**ELMO domain-containing protein (ELMO1), Gallus gallus**

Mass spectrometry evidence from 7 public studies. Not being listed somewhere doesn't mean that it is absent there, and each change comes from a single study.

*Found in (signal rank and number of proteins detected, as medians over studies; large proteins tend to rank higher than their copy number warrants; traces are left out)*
* DT40 cells | no. 720 of 5100 (2 studies, 500 to 940)
* bursa of Fabricius (Gallus gallus with Reticuloendotheliosis virus) | no. 1900 of 5600 (1 study)
* chondrogenic micromass culture | no. 2800 of 5900 (1 study)
* brain | no. 3200 of 6300 (1 study)
* midbrain | no. 3300 of 5800 (1 study)

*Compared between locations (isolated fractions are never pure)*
* Gallus gallus embryo cells; migrasomes (collagen) vs cell body: 1.5-fold higher (n=3)